**rpmA – Large ribosomal subunit protein bL27, Staphylococcus aureus**

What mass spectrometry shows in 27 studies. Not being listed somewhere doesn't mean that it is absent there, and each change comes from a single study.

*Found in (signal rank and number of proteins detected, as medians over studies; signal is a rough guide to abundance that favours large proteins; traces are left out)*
cultured cells [rank 170 of 1300 (21 studies, middle half 85 to 230)]

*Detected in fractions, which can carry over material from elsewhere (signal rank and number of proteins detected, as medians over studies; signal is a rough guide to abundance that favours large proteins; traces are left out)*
cultured cells, cell surface [rank 79 of 560 (3 studies, 42 to 84)]
cultured cells, culture medium [rank 100 of 650 (4 studies, 37 to 150)]
cultured cells, cytoplasm [rank 120 of 730 (1 study)]

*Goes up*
Staphylococcus aureus USA300 JE2 strains grown in Mueller-Hinton broth | monensin-resistant mutant 2 vs susceptible parent strain | 1.3x (n=2)
Staphylococcus aureus USA300 JE2 strains grown in Mueller-Hinton broth | monensin-resistant mutant 4 vs susceptible parent strain | 1.4x (n=2)

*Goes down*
Staphylococcus aureus cultures exposed to acidic DMEM | stp deletion vs wild type | 1.7x (n=4)
ciprofloxacin-resistant Staphylococcus aureus (strain NCTC 8325 background) | A549 cell infection environment vs TSB medium | 1.9x (n=3)
ciprofloxacin-sensitive Staphylococcus aureus (strain NCTC 8325 background) | A549 cell infection environment vs TSB medium | 1.7x (n=3)
Staphylococcus aureus USA300 Lac (JE2) cells | 6 µM L15 (5 h) vs DMSO | 1.7x (n=4)
Staphylococcus aureus USA300 JE2 cultures in BHI broth | cefazolin (16 µg/mL) vs untreated | 1.8x (n=3)
Staphylococcus aureus JE2 (MRSA) cultures grown on agar | growth on bovine serum vs growth on BHI | 3x (n=5)
Staphylococcus aureus JE2 (MRSA) cultures grown on agar | growth in milk vs growth on BHI | 5x (n=5)